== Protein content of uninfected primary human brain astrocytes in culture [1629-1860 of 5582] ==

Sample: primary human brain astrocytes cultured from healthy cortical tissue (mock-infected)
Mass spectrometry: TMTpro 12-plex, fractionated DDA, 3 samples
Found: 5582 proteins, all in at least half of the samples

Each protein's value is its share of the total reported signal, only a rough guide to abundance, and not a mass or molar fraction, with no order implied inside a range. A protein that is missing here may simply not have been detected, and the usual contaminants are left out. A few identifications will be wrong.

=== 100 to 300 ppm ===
ATP2C1 (Calcium-transporting ATPase type 2C member 1); COPS6 (COP9 signalosome complex subunit 6); CRK (Adapter molecule crk); LRRC47 (Leucine-rich repeat-containing protein 47); MRPL45 (Large ribosomal subunit protein mL45); MYO5A (Unconventional myosin-Va); RALA (Ras-related protein Ral-A); SMPD1 (Sphingomyelin phosphodiesterase); SPART (Spartin); UBE2M (NEDD8-conjugating enzyme Ubc12).

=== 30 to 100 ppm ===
ABCF2 (ATP-binding cassette sub-family F member 2); ACOT13 (Acyl-coenzyme A thioesterase 13); ACTL6A (Actin-like protein 6A); ACTR1A (Alpha-centractin); ADD1 (Alpha-adducin); ADK (Adenosine kinase); AGPAT3 (1-acyl-sn-glycerol-3-phosphate acyltransferase gamma); AK1 (Adenylate kinase isoenzyme 1); ALG1 (Chitobiosyldiphosphodolichol beta-mannosyltransferase); APLP2 (Amyloid beta precursor like protein 2); ARF3 (ADP-ribosylation factor 3); ARMCX1 (Armadillo repeat-containing X-linked protein 1); ARPC5L (Actin-related protein 2/3 complex subunit 5-like protein).
ATL1 (Atlastin-1); ATP6V1D (V-type proton ATPase subunit D); ATXN2L (Ataxin-2-like protein); BCL2L13 (Bcl-2-like protein 13); BLMH (Bleomycin hydrolase); BMP1 (Bone morphogenetic protein 1); BZW2 (eIF5-mimic protein 1); CACYBP (Calcyclin-binding protein); CADM1 (Cell adhesion molecule 1); CAP2 (Adenylyl cyclase-associated protein 2); CARS2 (Probable cysteine--tRNA ligase, mitochondrial); CAVIN3 (Caveolae-associated protein 3); CCN1 (CCN family member 1).
CD2AP (CD2-associated protein); CDH13 (Cadherin-13); CENPV (Centromere protein V); CHMP5 (Charged multivesicular body protein 5); CISD1 (CDGSH iron-sulfur domain-containing protein 1); CMAS (N-acylneuraminate cytidylyltransferase); COL4A1 (Collagen alpha-1(IV) chain); COL5A2 (Collagen alpha-2(V) chain); CRELD1 (Protein disulfide isomerase CRELD1); CRMP1 (Dihydropyrimidinase-related protein 1); CROCC2 (Ciliary rootlet coiled-coil protein 2); CSNK1A1 (Casein kinase I isoform alpha); CTSC (Dipeptidyl peptidase 1).
CUL2 (Cullin-2); DAG1 (Dystroglycan 1); DARS2 (Aspartate--tRNA ligase, mitochondrial); DAZAP1 (DAZ-associated protein 1); DCLK1 (Serine/threonine-protein kinase DCLK1); DDX24 (ATP-dependent RNA helicase DDX24); DDX27 (Probable ATP-dependent RNA helicase DDX27); DDX50 (ATP-dependent RNA helicase DDX50); DIABLO (Diablo IAP-binding mitochondrial protein); DNAJC19 (Mitochondrial import inner membrane translocase subunit TIM14); ECI2 (Enoyl-CoA delta isomerase 2); EIF1AX (Eukaryotic translation initiation factor 1A, X-chromosomal); EIF3J (Eukaryotic translation initiation factor 3 subunit J).
EIF5 (Eukaryotic translation initiation factor 5); ELMOD2 (ELMO domain-containing protein 2); EOGT (EGF domain-specific O-linked N-acetylglucosamine transferase); ERLEC1 (Endoplasmic reticulum lectin 1); ETFDH (Electron transfer flavoprotein-ubiquinone oxidoreductase, mitochondrial); EXOC4 (Exocyst complex component 4); FADS2 (Acyl-CoA 6-desaturase); FAHD2A (Oxaloacetate tautomerase FAHD2A, mitochondrial); FBLN1 (Fibulin-1); FEN1 (Flap endonuclease 1); FHL1 (Four and a half LIM domains protein 1); FKBP1A (Peptidyl-prolyl cis-trans isomerase FKBP1A); FKBP2 (Peptidyl-prolyl cis-trans isomerase FKBP2).
FNDC3A (Fibronectin type-III domain-containing protein 3A); FTO (Alpha-ketoglutarate-dependent dioxygenase FTO); FXR2 (RNA-binding protein FXR2); GGCX (Vitamin K-dependent gamma-carboxylase); GLOD4 (Glyoxalase domain-containing protein 4); GNB1 (Guanine nucleotide-binding protein G(I)/G(S)/G(T) subunit beta-1); GNG12 (Guanine nucleotide-binding protein G(I)/G(S)/G(O) subunit gamma-12); GPS1 (COP9 signalosome complex subunit 1); GPX1 (Glutathione peroxidase 1); GRSF1 (G-rich sequence factor 1); GYS1 (Glycogen [starch] synthase, muscle); H1-4 (Histone H1.4); HACD2 (Very-long-chain (3R)-3-hydroxyacyl-CoA dehydratase 2).
HARS2 (Histidine--tRNA ligase, mitochondrial); HDAC1 (Histone deacetylase 1); HIBADH (3-hydroxyisobutyrate dehydrogenase, mitochondrial); HINT1 (Adenosine 5'-monophosphoramidase HINT1); HSPA13 (Heat shock 70 kDa protein 13); IFIT3 (Interferon-induced protein with tetratricopeptide repeats 3); IK (Protein Red); IPO7 (Importin-7); ISCU (Iron-sulfur cluster assembly enzyme ISCU); ITGB8 (Integrin beta-8); KANK2 (KN motif and ankyrin repeat domain-containing protein 2); KDSR (3-ketodihydrosphingosine reductase); KGD4 (Alpha-ketoglutarate dehydrogenase component 4).
KHDRBS3 (KH domain-containing, RNA-binding, signal transduction-associated protein 3); KIAA1217 (Sickle tail protein homolog); LCLAT1 (Lysocardiolipin acyltransferase 1); LIPA (Lysosomal acid lipase/cholesteryl ester hydrolase); LOXL4 (Lysyl oxidase homolog 4); MAIP1 (m-AAA protease-interacting protein 1, mitochondrial); MAN1B1 (Endoplasmic reticulum mannosyl-oligosaccharide 1,2-alpha-mannosidase); MAN2B2 (Epididymis-specific alpha-mannosidase); MANBA (Beta-mannosidase); MAP1LC3B (Microtubule-associated protein 1 light chain 3 beta); MAT2B (Methionine adenosyltransferase 2 subunit beta); MCM6 (DNA replication licensing factor MCM6); MCM7 (DNA replication licensing factor MCM7).
MECP2 (Methyl-CpG-binding protein 2); METAP1 (Methionine aminopeptidase 1); MFN2 (Mitofusin-2); MGAT1 (Alpha-1,3-mannosyl-glycoprotein 2-beta-N-acetylglucosaminyltransferase); MRE11 (Double-strand break repair protein MRE11); MRPL24 (Large ribosomal subunit protein uL24m); MRPL28 (Large ribosomal subunit protein bL28m); MRPS23 (Small ribosomal subunit protein mS23); MRPS28 (Small ribosomal subunit protein bS1m); MRPS5 (Small ribosomal subunit protein uS5m); MRPS9 (Small ribosomal subunit protein uS9m); MTX1 (Metaxin-1); MXRA5 (Matrix-remodeling-associated protein 5).
NACA (Nascent polypeptide-associated complex subunit alpha, muscle-specific form); NAGK (N-acetyl-D-glucosamine kinase); NAPG (Gamma-soluble NSF attachment protein); NCBP1 (Nuclear cap-binding protein subunit 1); NDUFA13 (NADH dehydrogenase [ubiquinone] 1 alpha subcomplex subunit 13); NDUFAF2 (NADH dehydrogenase [ubiquinone] 1 alpha subcomplex assembly factor 2); NDUFB10 (NADH dehydrogenase [ubiquinone] 1 beta subcomplex subunit 10); NDUFS5 (NADH dehydrogenase [ubiquinone] iron-sulfur protein 5); NEFL (Neurofilament light polypeptide); NEMF (Ribosome quality control complex subunit NEMF); NID1 (Nidogen-1); NOL7 (U3 small nucleolar RNA-associated protein NOL7); OAS2 (2'-5'-oligoadenylate synthase 2).
OAS3 (2'-5'-oligoadenylate synthase 3); OGA (Protein O-GlcNAcase); PARP9 (Protein mono-ADP-ribosyltransferase PARP9); PCBP2 (Poly(rC)-binding protein 2); PDAP1 (28 kDa heat- and acid-stable phosphoprotein); PDCD6 (Programmed cell death protein 6); PDPR (Pyruvate dehydrogenase phosphatase regulatory subunit, mitochondrial); PDS5A (Sister chromatid cohesion protein PDS5 homolog A); PDS5B (Sister chromatid cohesion protein PDS5 homolog B); PEA15 (Astrocytic phosphoprotein PEA-15); PELP1 (Proline-, glutamic acid- and leucine-rich protein 1); PGM3 (Phosphoacetylglucosamine mutase); PHF5A (PHD finger-like domain-containing protein 5A).
PHLDB1 (Pleckstrin homology-like domain family B member 1); PLA2G15 (Lysosomal phospholipase A and acyltransferase); PLXNA1 (Plexin-A1); PPP1CA (Serine/threonine-protein phosphatase PP1-alpha catalytic subunit); PPP2R2A (Serine/threonine-protein phosphatase 2A 55 kDa regulatory subunit B alpha isoform); PPP6C (Serine/threonine-protein phosphatase 6 catalytic subunit); PRAF2 (PRA1 family protein 2); PRKAG1 (5'-AMP-activated protein kinase subunit gamma-1); PTGES3 (Prostaglandin E synthase 3); PUM3 (Pumilio homolog 3); PXN (Paxillin); RAB3GAP2 (Rab3 GTPase-activating protein non-catalytic subunit); RBM10 (RNA-binding protein 10).
RDH14 (Retinol dehydrogenase 14); RHEB (GTP-binding protein Rheb); RHOC (Rho-related GTP-binding protein RhoC); RHOT2 (Mitochondrial Rho GTPase 2); RNMT (mRNA cap guanine-N(7) methyltransferase); RNPEP (Aminopeptidase B); RP2 (Protein XRP2); RPL22L1 (Ribosomal protein eL22-like); RRAGC (Ras-related GTP-binding protein C); RTN3 (Reticulon-3); SAP18 (Histone deacetylase complex subunit SAP18); SARNP (SAP domain-containing ribonucleoprotein); SCCPDH (Saccharopine dehydrogenase-like oxidoreductase).
SDCBP (Syntenin-1); SEH1L (Nucleoporin SEH1); SH3BP4 (SH3 domain-binding protein 4); SKIC8 (Superkiller complex protein 8); SLC30A7 (Zinc transporter 7); SLMAP (Sarcolemmal membrane-associated protein); SMARCA4 (SWI/SNF-related matrix-associated actin-dependent regulator of chromatin subfamily A member 4); SMARCB1 (SWI/SNF-related matrix-associated actin-dependent regulator of chromatin subfamily B member 1); SMS (Spermine synthase); SNRPD3 (Small nuclear ribonucleoprotein Sm D3); SNX1 (Sorting nexin-1); SNX18 (Sorting nexin-18); SNX3 (Sorting nexin-3).
SPATS2L (SPATS2-like protein); SPINT1 (Kunitz-type protease inhibitor 1); SRI (Sorcin); SRSF11 (Serine/arginine-rich splicing factor 11); SSR1 (Translocon-associated protein subunit alpha); STRN3 (Striatin-3); STXBP1 (Syntaxin-binding protein 1); SUGT1 (Protein SGT1 homolog); SYNPO (Synaptopodin); TACO1 (Translational activator of cytochrome c oxidase 1); TBCB (Tubulin-folding cofactor B); TBL1XR1 (F-box-like/WD repeat-containing protein TBL1XR1); TBRG4 (FAST kinase domain-containing protein 4).
TCEA1 (Transcription elongation factor A protein 1); TCOF1 (Treacle protein); THOC2 (THO complex subunit 2); THOP1 (Thimet oligopeptidase); TIMM50 (Mitochondrial import inner membrane translocase subunit TIM50); TMED5 (Transmembrane emp24 domain-containing protein 5); TNFAIP2 (Tumor necrosis factor alpha-induced protein 2); TOMM20 (Mitochondrial import receptor subunit TOM20 homolog); TRIO (Triple functional domain protein); TSN (Translin); TTC13 (Tetratricopeptide repeat protein 13); TXNL1 (Thioredoxin-like protein 1); UBA3 (NEDD8-activating enzyme E1 catalytic subunit).
UBE2H (Ubiquitin-conjugating enzyme E2 H); UBE2I (SUMO-conjugating enzyme UBC9); UBLCP1 (Ubiquitin-like domain-containing CTD phosphatase 1); UFD1 (Ubiquitin recognition factor in ER-associated degradation protein 1); UFSP2 (Ufm1-specific protease 2); USP10 (Ubiquitin carboxyl-terminal hydrolase 10); VPS26A (Vacuolar protein sorting-associated protein 26A); VWA8 (von Willebrand factor A domain-containing protein 8); WDFY1 (WD repeat and FYVE domain-containing protein 1); WDR12 (Ribosome biogenesis protein WDR12); YARS2 (Tyrosine--tRNA ligase, mitochondrial); YKT6 (Synaptobrevin homolog YKT6); ZFR (Zinc finger RNA-binding protein).
ZRANB2 (Zinc finger Ran-binding domain-containing protein 2).